# Proteome of a Pseudomonas putida KT2440 crcB deletion compared with wild type, without fluoride

CrcB is a fluoride-specific ion channel that lets bacteria expel fluoride and is the main fluoride defence of P. putida. A crcB deletion strain and wild-type cells were grown without added fluoride and harvested in early exponential phase for whole-cell label-free proteomics.

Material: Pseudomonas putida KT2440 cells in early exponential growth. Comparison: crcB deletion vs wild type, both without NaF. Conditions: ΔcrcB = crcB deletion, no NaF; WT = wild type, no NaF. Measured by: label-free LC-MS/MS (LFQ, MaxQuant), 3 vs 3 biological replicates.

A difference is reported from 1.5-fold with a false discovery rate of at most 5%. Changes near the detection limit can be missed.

Of 2595 proteins compared, none was higher and 4 lower in “ΔcrcB” than in “WT”.

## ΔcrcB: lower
Gene,Description,Fold,Replicates agreeing
serS,Serine--tRNA ligase,2.1x,3/3
cysG,Siroheme synthase,1.8x,3/3
ahpF,Alkyl hydroperoxide reductase subunit F,1.8x,3/3
katA,Catalase,1.6x,3/3

Catalase KatA and the AhpF subunit of alkyl hydroperoxide reductase, two peroxide defences, are modestly lower in the mutant, as are siroheme synthase CysG and seryl-tRNA synthetase. All changes are about twofold or less.